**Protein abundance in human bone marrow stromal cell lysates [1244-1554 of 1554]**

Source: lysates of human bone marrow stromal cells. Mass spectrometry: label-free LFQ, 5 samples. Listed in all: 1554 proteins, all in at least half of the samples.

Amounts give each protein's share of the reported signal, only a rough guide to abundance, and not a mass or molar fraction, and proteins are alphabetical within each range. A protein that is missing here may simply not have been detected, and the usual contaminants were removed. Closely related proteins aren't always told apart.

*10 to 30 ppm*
gene_name,accession,description
ABCC1,P33527,Multidrug resistance-associated protein 1
ABI1,Q8IZP0,Abl interactor 1
ABI3BP,Q7Z7G0,Target of Nesh-SH3
ACTR1B,P42025,Beta-centractin
ADGRE5,P48960,Adhesion G protein-coupled receptor E5
AIMP2,Q13155,Aminoacyl tRNA synthase complex-interacting multifunctional protein 2
AKT1,P31749,RAC-alpha serine/threonine-protein kinase
ALDH6A1,Q02252,"Methylmalonate-semialdehyde/malonate-semialdehyde dehydrogenase [acylating], mitochondrial"
AP3D1,O14617,AP-3 complex subunit delta-1
AP3M1,Q9Y2T2,AP-3 complex subunit mu-1
APOOL,Q6UXV4,MICOS complex subunit MIC27
ARFIP1,P53367,Arfaptin-1
ARMC10,Q8N2F6,Armadillo repeat-containing protein 10
ARMT1,Q9H993,Damage-control phosphatase ARMT1
ATP1B1,P05026,Sodium/potassium-transporting ATPase subunit beta-1
ATP6V1G1,O75348,V-type proton ATPase subunit G 1
BAG3,O95817,BAG family molecular chaperone regulator 3
BGN,P21810,Biglycan
BIN1,O00499,Myc box-dependent-interacting protein 1
BST1,Q10588,ADP-ribosyl cyclase/cyclic ADP-ribose hydrolase 2
BUB3,O43684,Mitotic checkpoint protein BUB3
CAB39,Q9Y376,Calcium-binding protein 39
CAD,P27708,Multifunctional protein CAD
CBX3,Q13185,Chromobox protein homolog 3
CCDC93,Q567U6,Coiled-coil domain-containing protein 93
CES1,P23141,Liver carboxylesterase 1
CKAP5,Q14008,Cytoskeleton-associated protein 5
CLINT1,Q14677,Clathrin interactor 1
CNRIP1,Q96F85,CB1 cannabinoid receptor-interacting protein 1
COASY,Q13057,Bifunctional coenzyme A synthase
COL5A2,P05997,Collagen alpha-2(V) chain
COPS7A,Q9UBW8,COP9 signalosome complex subunit 7a
COX6C,P09669,Cytochrome c oxidase subunit 6C
CPQ,Q9Y646,Carboxypeptidase Q
CPT1A,P50416,"Carnitine O-palmitoyltransferase 1, liver isoform"
CRABP2,P29373,Cellular retinoic acid-binding protein 2
CUL3,Q13618,Cullin-3
CYC1,P08574,"Cytochrome c1, heme protein, mitochondrial"
CYP1B1,Q16678,Cytochrome P450 1B1
DAD1,P61803,Dolichyl-diphosphooligosaccharide--protein glycosyltransferase subunit DAD1
DCTD,P32321,Deoxycytidylate deaminase
DCTN4,Q9UJW0,Dynactin subunit 4
DCUN1D1,Q96GG9,DCN1-like protein 1
DDAH1,O94760,"N(G),N(G)-dimethylarginine dimethylaminohydrolase 1"
DDB1,Q16531,DNA damage-binding protein 1
DDR2,Q16832,Discoidin domain-containing receptor 2
DDX17,Q92841,Probable ATP-dependent RNA helicase DDX17
DDX39B/DDX39A,Q13838,Spliceosome RNA helicase DDX39B
DPP4,P27487,Dipeptidyl peptidase 4
DYNC1LI1,Q9Y6G9,Cytoplasmic dynein 1 light intermediate chain 1
ECHDC1,Q9NTX5,Ethylmalonyl-CoA decarboxylase
ECI1,P42126,"Enoyl-CoA delta isomerase 1, mitochondrial"
ECPAS,Q5VYK3,Proteasome adapter and scaffold protein ECM29
EEF1E1,O43324,Eukaryotic translation elongation factor 1 epsilon-1
EHBP1,Q8NDI1,EH domain-binding protein 1
EIF2B1,Q14232,Translation initiation factor eIF2B subunit alpha
EIF2B2,P49770,Translation initiation factor eIF2B subunit beta
EIF3M,Q7L2H7,Eukaryotic translation initiation factor 3 subunit M
EIF4G3,O43432,Eukaryotic translation initiation factor 4 gamma 3
EIF5B,O60841,Eukaryotic translation initiation factor 5B
ELMO2,Q96JJ3,Engulfment and cell motility protein 2
ENDOD1,O94919,Endonuclease domain-containing 1 protein
ENSA,O43768,Alpha-endosulfine
ENTPD1,P49961,Ectonucleoside triphosphate diphosphohydrolase 1
EPN1,Q9Y6I3,Epsin-1
ETHE1,O95571,"Persulfide dioxygenase ETHE1, mitochondrial"
EWSR1,Q01844,RNA-binding protein EWS
EXOC3,O60645,Exocyst complex component 3
EXOC4,Q96A65,Exocyst complex component 4
FARSA,Q9Y285,Phenylalanine--tRNA ligase alpha subunit
FKBP11,Q9NYL4,Peptidyl-prolyl cis-trans isomerase FKBP11
FKBP8,Q14318,Peptidyl-prolyl cis-trans isomerase FKBP8
FLOT1,O75955,Flotillin-1
FNTA,P49354,Protein farnesyltransferase/geranylgeranyltransferase type-1 subunit alpha
GALK1,P51570,Galactokinase
GALM,Q96C23,Galactose mutarotase
GJA1,P17302,Gap junction alpha-1 protein
GLIPR2,Q9H4G4,Golgi-associated plant pathogenesis-related protein 1
GLRX3,O76003,Glutaredoxin-3
GNPNAT1,Q96EK6,Glucosamine 6-phosphate N-acetyltransferase
GOLGA3,Q08378,Golgin subfamily A member 3
GOLT1B,Q9Y3E0,Vesicle transport protein GOT1B
GRPEL1,Q9HAV7,"GrpE protein homolog 1, mitochondrial"
GSDME,O60443,Gasdermin-E
GSTT2B/GSTT2,P0CG30,Glutathione S-transferase theta-2B
GUSB,P08236,Beta-glucuronidase
HDHD2,Q9H0R4,Haloacid dehalogenase-like hydrolase domain-containing protein 2
HIBCH,Q6NVY1,"3-hydroxyisobutyryl-CoA hydrolase, mitochondrial"
HMGCL,P35914,"Hydroxymethylglutaryl-CoA lyase, mitochondrial"
HPRT1,P00492,Hypoxanthine-guanine phosphoribosyltransferase
HSP90AB2P,Q58FF8,Putative heat shock protein HSP 90-beta 2
HTRA1,Q92743,Serine protease HTRA1
IDH3B,O43837,"Isocitrate dehydrogenase [NAD] subunit beta, mitochondrial"
IGF2BP2,Q9Y6M1,Insulin-like growth factor 2 mRNA-binding protein 2
IGFBP5,P24593,Insulin-like growth factor-binding protein 5
ILF2,Q12905,Interleukin enhancer-binding factor 2
IPO9,Q96P70,Importin-9
ISOC2,Q96AB3,Isochorismatase domain-containing protein 2
ITGA1,P56199,Integrin alpha-1
KANK2,Q63ZY3,KN motif and ankyrin repeat domain-containing protein 2
KIAA1671,Q9BY89,Uncharacterized protein KIAA1671
KPNA4,O00629,Importin subunit alpha-3
LGALS3,P17931,Galectin-3
LMO7,Q8WWI1,LIM domain only protein 7
LRRC47,Q8N1G4,Leucine-rich repeat-containing protein 47
LSS,P48449,Lanosterol synthase
LUM,P51884,Lumican
LXN,Q9BS40,Latexin
MAN2B1,O00754,Lysosomal alpha-mannosidase
MAP7D1,Q3KQU3,MAP7 domain-containing protein 1
MGST3,O14880,"Glutathione S-transferase 3, mitochondrial"
MOB1B/MOB1A,Q7L9L4,MOB kinase activator 1B
MTSS2,Q765P7,Protein MTSS 2
MTX1,Q13505,Metaxin-1
NAA15,Q9BXJ9,"N-alpha-acetyltransferase 15, NatA auxiliary subunit"
NAGA,P17050,Alpha-N-acetylgalactosaminidase
NCEH1,Q6PIU2,Neutral cholesterol ester hydrolase 1
NDUFA13,Q9P0J0,NADH dehydrogenase [ubiquinone] 1 alpha subcomplex subunit 13
NDUFB10,O96000,NADH dehydrogenase [ubiquinone] 1 beta subcomplex subunit 10
NONO,Q15233,Non-POU domain-containing octamer-binding protein
NPC1,O15118,NPC intracellular cholesterol transporter 1
NRBP1,Q9UHY1,Nuclear receptor-binding protein
NT5E,P21589,5'-nucleotidase
NUCB1,Q02818,Nucleobindin-1
NUCB2,P80303,Nucleobindin-2
NXN,Q6DKJ4,Nucleoredoxin
OSBP,P22059,Oxysterol-binding protein 1
PABPC4,Q13310,Polyadenylate-binding protein 4
PAPSS1,O43252,Bifunctional 3'-phosphoadenosine 5'-phosphosulfate synthase 1
PDE1C,Q14123,"Dual specificity calcium/calmodulin-dependent 3',5'-cyclic nucleotide phosphodiesterase 1C"
PEF1,Q9UBV8,Peflin
PFDN6,O15212,Prefoldin subunit 6
PFKM,P08237,"ATP-dependent 6-phosphofructokinase, muscle type"
PLAA,Q9Y263,Phospholipase A-2-activating protein
PLEKHO2,Q8TD55,Pleckstrin homology domain-containing family O member 2
POFUT1,Q9H488,GDP-fucose protein O-fucosyltransferase 1
POFUT2,Q9Y2G5,GDP-fucose protein O-fucosyltransferase 2
PON2,Q15165,Serum paraoxonase/arylesterase 2
PPA2,Q9H2U2,"Inorganic pyrophosphatase 2, mitochondrial"
PPP2R2A,P63151,Serine/threonine-protein phosphatase 2A 55 kDa regulatory subunit B alpha isoform
PPP6C,O00743,Serine/threonine-protein phosphatase 6 catalytic subunit
PPT1,P50897,Palmitoyl-protein thioesterase 1
PRAF2,O60831,PRA1 family protein 2
PYCR2,Q96C36,Pyrroline-5-carboxylate reductase 2
PYM1,Q9BRP8,Partner of Y14 and mago
RAB13,P51153,Ras-related protein Rab-13
RABGGTA,Q92696,Geranylgeranyl transferase type-2 subunit alpha
RAI14,Q9P0K7,Ankycorbin
RAP2A,P10114,Ras-related protein Rap-2a
RASA1,P20936,Ras GTPase-activating protein 1
RBM3,P98179,RNA-binding protein 3
RELA,Q04206,Transcription factor p65
RER1,O15258,Protein RER1
RIC8A,Q9NPQ8,Chaperone Ric-8A
RMDN1,Q96DB5,Regulator of microtubule dynamics protein 1
RP2,O75695,Protein XRP2
RTN4,F8W914,Reticulon
SAE1,Q9UBE0,SUMO-activating enzyme subunit 1
SAMM50,Q9Y512,Sorting and assembly machinery component 50 homolog
SAR1B,Q9Y6B6,Small COPII coat GTPase SAR1B
SDF4,Q9BRK5,45 kDa calcium-binding protein
SEC24C,P53992,Protein transport protein Sec24C
SF1,Q15637,Splicing factor 1
SFPQ,P23246,"Splicing factor, proline- and glutamine-rich"
SH3KBP1,Q96B97,SH3 domain-containing kinase-binding protein 1
SIGMAR1,Q99720,Sigma non-opioid intracellular receptor 1
SKP1,P63208,S-phase kinase-associated protein 1
SLC14A1,Q13336,Urea transporter 1
SLC2A1,P11166,"Solute carrier family 2, facilitated glucose transporter member 1"
SLC44A1,Q8WWI5,Choline transporter-like protein 1
SLK,Q9H2G2,STE20-like serine/threonine-protein kinase
SNRPD3,P62318,Small nuclear ribonucleoprotein Sm D3
SNX18,Q96RF0,Sorting nexin-18
SNX5,Q9Y5X3,Sorting nexin-5
SPR,P35270,Sepiapterin reductase
SRA1,Q9HD15,Steroid receptor RNA activator 1
SRP68,Q9UHB9,Signal recognition particle subunit SRP68
SRP72,O76094,Signal recognition particle subunit SRP72
SSR3,Q9UNL2,Translocon-associated protein subunit gamma
STAT2,P52630,Signal transducer and activator of transcription 2
STXBP3,O00186,Syntaxin-binding protein 3
SUCLA2,Q9P2R7,"Succinate--CoA ligase [ADP-forming] subunit beta, mitochondrial"
SUMF2,Q8NBJ7,Inactive C-alpha-formylglycine-generating enzyme 2
TARDBP,Q13148,TAR DNA-binding protein 43
TBCD,Q9BTW9,Tubulin-specific chaperone D
TGM2,P21980,Protein-glutamine gamma-glutamyltransferase 2
TIGAR,Q9NQ88,"Fructose-2,6-bisphosphatase TIGAR"
TIMM44,O43615,Mitochondrial import inner membrane translocase subunit TIM44
TM9SF3,Q9HD45,Transmembrane 9 superfamily member 3
TMCO1,Q9UM00,Calcium load-activated calcium channel
TMED4,Q7Z7H5,Transmembrane emp24 domain-containing protein 4
TRIM28,Q13263,Transcription intermediary factor 1-beta
TSG101,Q99816,Tumor susceptibility gene 101 protein
UACA,Q9BZF9,Uveal autoantigen with coiled-coil domains and ankyrin repeats
UAP1L1,Q3KQV9,UDP-N-acetylhexosamine pyrophosphorylase-like protein 1
UBA5,Q9GZZ9,Ubiquitin-like modifier-activating enzyme 5
UBXN4,Q92575,UBX domain-containing protein 4
UFD1,Q92890,Ubiquitin recognition factor in ER-associated degradation protein 1
UFL1,O94874,E3 UFM1-protein ligase 1
UROD,P06132,Uroporphyrinogen decarboxylase
VPS13C,Q709C8,Intermembrane lipid transfer protein VPS13C
VPS28,Q9UK41,Vacuolar protein sorting-associated protein 28 homolog
WASF2,Q9Y6W5,Actin-binding protein WASF2
WASHC2A/WASHC2C,Q641Q2,WASH complex subunit 2A
WASHC4,Q2M389,WASH complex subunit 4

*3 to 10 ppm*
gene_name,protein_id,description
ACAD9,Q9H845,"Complex I assembly factor ACAD9, mitochondrial"
ACOX1,Q15067,Peroxisomal acyl-coenzyme A oxidase 1
ADPRS,Q9NX46,ADP-ribosylhydrolase ARH3
ALDH16A1,Q8IZ83,Aldehyde dehydrogenase family 16 member A1
ANKFY1,Q9P2R3,Rabankyrin-5
AP1S1,P61966,AP-1 complex subunit sigma-1A
APLP2,Q06481,Amyloid beta precursor like protein 2
ARMCX3,Q9UH62,Armadillo repeat-containing X-linked protein 3
ATG3,Q9NT62,Ubiquitin-like-conjugating enzyme ATG3
ATP6V0D1,P61421,V-type proton ATPase subunit d 1
ATXN10,Q9UBB4,Ataxin-10
CNPY4,Q8N129,Protein canopy homolog 4
COPZ1,P61923,Coatomer subunit zeta-1
CRKL,P46109,Crk-like protein
DCXR,Q7Z4W1,L-xylulose reductase
DEPTOR,Q8TB45,DEP domain-containing mTOR-interacting protein
DNAJB1,P25685,DnaJ homolog subfamily B member 1
DNAJC13,O75165,DnaJ homolog subfamily C member 13
DNPEP,Q9ULA0,Aspartyl aminopeptidase
DOCK5,Q9H7D0,Dedicator of cytokinesis protein 5
DYNLT1,P63172,Dynein light chain Tctex-type 1
EFHD2,Q96C19,EF-hand domain-containing protein D2
EIF2AK2,P19525,"Interferon-induced, double-stranded RNA-activated protein kinase"
EIF3K,Q9UBQ5,Eukaryotic translation initiation factor 3 subunit K
ENOPH1,Q9UHY7,Enolase-phosphatase E1
EPHA2,P29317,Ephrin type-A receptor 2
EXOC7,Q9UPT5,Exocyst complex component 7
FADD,Q13158,FAS-associated death domain protein
FAH,P16930,Fumarylacetoacetase
FAM98A,Q8NCA5,Protein FAM98A
FUCA1,P04066,Tissue alpha-L-fucosidase
G3BP2,Q9UN86,Ras GTPase-activating protein-binding protein 2
GBF1,Q92538,Golgi-specific brefeldin A-resistance guanine nucleotide exchange factor 1
GGT5,P36269,Glutathione hydrolase 5 proenzyme
GNAI3,P08754,Guanine nucleotide-binding protein G(i) subunit alpha-3
GOSR2,O14653,Golgi SNAP receptor complex member 2
GPC6,Q9Y625,Glypican-6
GSTK1,Q9Y2Q3,Glutathione S-transferase kappa 1
HGFAC,Q04756,Hepatocyte growth factor activator serine protease
ILVBL,A1L0T0,2-hydroxyacyl-CoA lyase 2
L3HYPDH,Q96EM0,Trans-3-hydroxy-L-proline dehydratase
LACTB2,Q53H82,Endoribonuclease LACTB2
LAMB2,P55268,Laminin subunit beta-2
LHPP,Q9H008,Phospholysine phosphohistidine inorganic pyrophosphate phosphatase
LNPEP,Q9UIQ6,Leucyl-cystinyl aminopeptidase
MAP1S,Q66K74,Microtubule-associated protein 1S
MAT2B,Q9NZL9,Methionine adenosyltransferase 2 subunit beta
ME2,P23368,"NAD-dependent malic enzyme, mitochondrial"
MICOS13,Q5XKP0,MICOS complex subunit MIC13
MT-CO2,P00403,Cytochrome c oxidase subunit 2
MTRES1,Q9P0P8,Mitochondrial transcription rescue factor 1
NDUFA9,Q16795,"NADH dehydrogenase [ubiquinone] 1 alpha subcomplex subunit 9, mitochondrial"
NT5C,Q8TCD5,"5'(3')-deoxyribonucleotidase, cytosolic type"
P3H3,Q8IVL6,Prolyl 3-hydroxylase 3
P3H4,Q92791,Endoplasmic reticulum protein SC65
PAIP1,Q9H074,Polyadenylate-binding protein-interacting protein 1
PDE5A,O76074,"cGMP-specific 3',5'-cyclic phosphodiesterase"
PIN1,Q13526,Peptidyl-prolyl cis-trans isomerase NIMA-interacting 1
PITHD1,Q9GZP4,PITH domain-containing protein 1
PLCB3,Q01970,"1-phosphatidylinositol 4,5-bisphosphate phosphodiesterase beta-3"
PLPP1,O14494,Phospholipid phosphatase 1
PNPO,Q9NVS9,Pyridoxine-5'-phosphate oxidase
POSTN,Q15063,Periostin
PPFIBP1,Q86W92,Liprin-beta-1
PPP1R14B,Q96C90,Protein phosphatase 1 regulatory subunit 14B
RAB32,Q13637,Ras-related protein Rab-32
RAB3B,P20337,Ras-related protein Rab-3B
RECQL,P46063,ATP-dependent DNA helicase Q1
SEPTIN5,Q99719,Septin-5
SKIC8,Q9GZS3,Superkiller complex protein 8
SLC25A13,Q9UJS0,"Electrogenic aspartate/glutamate antiporter SLC25A13, mitochondrial"
SLC4A7,Q9Y6M7,Sodium bicarbonate cotransporter 3
SNAPIN,O95295,SNARE-associated protein Snapin
SORBS2,O94875,Sorbin and SH3 domain-containing protein 2
STAT6,P42226,Signal transducer and activator of transcription 6
STK24,Q9Y6E0,Serine/threonine-protein kinase 24
STXBP5,Q5T5C0,Syntaxin-binding protein 5
SULT1A1/SULT1A2,P50225,Sulfotransferase 1A1
TBL2,Q9Y4P3,Transducin beta-like protein 2
TCAF1,Q9Y4C2,TRPM8 channel-associated factor 1
TGFB1I1,O43294,Transforming growth factor beta-1-induced transcript 1 protein
TGFBI,Q15582,Transforming growth factor-beta-induced protein ig-h3
TIMM50,Q3ZCQ8,Mitochondrial import inner membrane translocase subunit TIM50
TIMP1,P01033,Metalloproteinase inhibitor 1
TKFC,Q3LXA3,Triokinase/FMN cyclase
TMEM165,Q9HC07,Putative divalent cation/proton antiporter TMEM165
TMEM263,Q8WUH6,Transmembrane protein 263
TMX4,Q9H1E5,Thioredoxin-related transmembrane protein 4
TRIM16,O95361,Tripartite motif-containing protein 16
TSNAX,Q99598,Translin-associated protein X
U2AF2,P26368,Splicing factor U2AF 65 kDa subunit
UBR4,Q5T4S7,E3 ubiquitin-protein ligase UBR4
UNC5B,Q8IZJ1,Netrin receptor UNC5B

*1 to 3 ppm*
gene_name,accession,protein
ABHD10,Q9NUJ1,"Palmitoyl-protein thioesterase ABHD10, mitochondrial"
CERCAM,Q5T4B2,Inactive glycosyltransferase 25 family member 3
GOLPH3,Q9H4A6,Golgi phosphoprotein 3
IPO4,Q8TEX9,Importin-4
JPT2,Q9H910,Jupiter microtubule associated homolog 2
OSBPL8,Q9BZF1,Oxysterol-binding protein-related protein 8
PRPSAP1,Q14558,Phosphoribosyl pyrophosphate synthase-associated protein 1
RELCH,Q9P260,RAB11-binding protein RELCH
SESTD1,Q86VW0,SEC14 domain and spectrin repeat-containing protein 1
SLC27A3,Q5K4L6,Long-chain fatty acid transport protein 3
THOP1,P52888,Thimet oligopeptidase
TMEM126A,Q9H061,Transmembrane protein 126A
VPS26C,O14972,Vacuolar protein sorting-associated protein 26C